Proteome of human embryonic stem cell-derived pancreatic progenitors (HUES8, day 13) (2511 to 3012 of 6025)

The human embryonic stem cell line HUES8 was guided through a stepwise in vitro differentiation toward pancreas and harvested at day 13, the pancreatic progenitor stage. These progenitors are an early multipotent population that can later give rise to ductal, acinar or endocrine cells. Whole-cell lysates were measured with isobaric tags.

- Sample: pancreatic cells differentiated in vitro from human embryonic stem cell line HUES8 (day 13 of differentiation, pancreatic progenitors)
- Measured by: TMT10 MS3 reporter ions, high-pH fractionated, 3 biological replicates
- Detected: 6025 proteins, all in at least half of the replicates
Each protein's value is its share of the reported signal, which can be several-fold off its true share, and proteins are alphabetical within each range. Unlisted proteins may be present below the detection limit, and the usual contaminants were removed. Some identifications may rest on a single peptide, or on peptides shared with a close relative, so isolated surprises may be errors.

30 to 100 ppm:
AAK1; ABAT; ABHD10; ABHD12; ACAD9; ACTR1B; ADPGK; ANLN; AP1G2; AP2S1; AP3S1; APAF1; ARMC6; ARMCX3; ASCC3; ASF1A; ASUN; ATAD1; ATP2B4; ATXN2.
BAG2; BAG5; BCAT1; BLVRB; BPTF; C11orf54; C9orf78; CC2D1A; CCDC47; CCDC50; CD46; CFAP20; CHMP3; CISD1; CKS1B; CKS2; CLASP2; CLIC6; CLUH; CMTR1.
COG2; COG3; COL4A1; COMMD3-BMI1; COX7C; CRIP2; CRYZL1; CSTB; CTSH; CUL4A; CWC27; CYB5R1; DCAF7; DCK; DCP1A; DDRGK1; DDX47; DDX49; DHRS4; DHTKD1.
DHX16; DNAJC19; DR1; DUSP23; DVL2; EIF1AX; EMG1; ENPP4; EXOC3; EXOSC1; EXOSC7; FADS2; FAH; FAM114A1; FAM84B; FDX1; FILIP1L; GALK1; GEMIN4; GINS4.
GIT1; GNAQ; GNL2; GNPNAT1; GOSR1; GSTT1; GTF2B; GTF2E2; GTF3C2; GTF3C3; GUK1; hCG_1984214; HDHD2; HELLS; HERC4; HIST1H2BL; HMG20A; HMOX2; HOMER1; HSDL1.
HTT; HYPK; ICT1; IKBKG; IMPAD1; INTS1; IRF2BP1; ITGB6; KIF3A; KIF3B; KRAS; LAMTOR2; LARP4B; LARP7; LIN28B; LSM12; LSM7; MAGI1; MAP7D1; MAPK15.
MARK2; MCFD2; MCMBP; MED8; MFN2; MGST3; MRPL1; MRPL17; MRPL19; MRPL24; MRPL38; MRPL45; MRPL46; MRPL47; MRPS11; MRPS23; MRPS27; MTR; NACC1; NDUFA7.
NDUFS2; NDUFS4; NDUFS7; NEFM; NELFA; NFYC; NOL6; NOP10; NOP16; NOSIP; NPC1; NRBP1; NUDT15; NUDT16; NUMB; NUP210; OCIAD1; OSTF1; OTULIN; PALLD.
PARD6B; PARN; PBX2; PDZD11; PHAX; PIGT; PIK3C3; PLEKHA7; POLR2L; PPP1R21; PRCC; PREPL; PRKRIP1; PRNPIP; PRPF38A; PRPS2; PRRC2B; PTBP3; PTCD3; PYCR2.
QIL1; RAB21; RAB5A; RBBP6; RBM15B; RBM47; RBM5; RBM6; RDH14; RFC3; RIF1; RNGTT; RPP30; RPRD1A; RQCD1; RRP12; S100A16; SCAMP1; SEC24A; SGPL1.
SLC7A5; SNAP23; SNAP29; SORBS3; SPCS2; SPECC1L; SPINT1; SPTLC2; SSBP3; SSU72; STAM2; STK4; TAF7; TBC1D9B; TBRG4; TECR; TFCP2; TFIP11; TGOLN2; TIMM10.
TMX1; TPMT; TRIAP1; TRMT1L; UBE2D1; UBR5; USP24; UTP15; VAV2; VPS16; VPS45; WDR12; WDR36; WDR70; WWC2; YES1; ZC3H13; ZCCHC11; ZCCHC3; ZMPSTE24.

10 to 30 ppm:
ABR; ACADSB; ACSL4; ADO; AGK; AJUBA; ALKBH5; ARAF; ARHGAP12; ARID1B; ARPP19; ASCC1; ASRGL1; ATE1; ATF7IP; ATG3; ATG4B; ATG7.
ATL2; ATP13A1; ATP2C1; BCKDHB; BMS1; BRIX1; BROX; BYSL; C1orf198; CBL; CBWD2; CCDC12; CCDC134; CCS; CDK2AP1; CDK9; CECR5; CEP131.
CHMP7; CIRH1A; CLPB; CLPP; CNOT10; CNOT2; COA4; COASY; COL4A2; COMMD9; CPSF3L; CPSF4; CRELD1; CTTNBP2NL; DACH2; DCTN5; DDX56; DHX38.
DNPEP; DNTTIP2; DRG2; EARS2; EEFSEC; EFHD2; EGLN1; EHMT1; EIF4ENIF1; ELP2; ELP3; EPM2AIP1; EPS15; ERBB2; ESYT2; EXOC6B; EXOSC4; EXOSC9.
FADD; FAM114A2; FAM118B; FAM96B; FBLN1; FBXL18; FMNL2; GID8; GOLIM4; GOSR2; GPATCH8; GPSM1; GSTZ1; GTF2E1; HDAC6; HDDC2; HGH1; HIBADH.
HOOK2; HRSP12; HSDL2; HSPB8; IDH3B; ITGA2; ITGB4; KCMF1; KDM5B; LEMD2; LEO1; LEPREL1; LRWD1; LSG1; MAP2; MAP2K3; MBNL1; MBOAT7.
MCU; MDC1; MEAF6; MECP2; MED17; MED20; MEPCE; METTL26; MICU1; MIPEP; MLH1; MORC2; MPG; MPP5; MRPL3; MRPL48; MRPL49; MRPS2.
MRPS34; MSTO1; MTA3; MYO5B; MYO9B; NAA25; NAV2; NCK1; NCLN; NDUFAF2; NDUFB4; NDUFB5; NDUFB9; NDUFC2; NDUFS5; NEK7; NFKB2; NFU1.
NIPSNAP3A; NKRF; NOB1; NPM3; NTMT1; NUBP2; NUDCD3; NUDT16L1; NUDT4; NUP188; NUP43; OCRL; OGFR; OSBPL8; PAIP2; PDCD4; PDPK1; PDPR.
PIP4K2B; PNPLA6; POLD2; POLR2G; POLR2H; POLR2K; POU2F1; PPP1R18; PPP1R9B; PRKAA1; PRPSAP1; PTGR2; PUS1; PVRL2; RAB3B; RAB3D; RAB5B; RAB8A.
RAB9A; RABGGTB; RABL3; RBMXL1; RBPJ; RER1; RNF114; RPS6KB2; RRP1B; RSRC2; RTFDC1; RTN3; SALL4; SCAMP3; SDCBP; SETD3; SFSWAP; SFXN3.
SH3BGRL2; SHANK2; SHROOM2; SLC25A4; SLC38A10; SMNDC1; SNF8; SNX27; SOX9; SPAG7; SPATA5; SPTBN2; SRR; SS18; STX12; SUPT4H1; TAB1; TACC2.
TBC1D13; TBCC; TCEB3; TCF25; TDP2; TEAD3; TERF2IP; TH1L; THUMPD3; TLK2; TMA16; TMEM43; TMF1; TMTC3; TNPO2; TOX4; TP53BP2; TPPP3.
TRAF2; TRAFD1; TRMT6; TSC22D1; TTC4; TTC9C; TUBGCP2; TXLNG; UBXN6; UQCRQ; UTP18; UTP6; VAMP8; VIPAS39; WBP4; WDR11; WDR3; WDR37.
WDR92; XPOT; XRCC4; YTHDF1; ZC3H7A; ZC3H7B; ZC3HC1; ZCCHC8; ZFYVE16; ZMIZ1.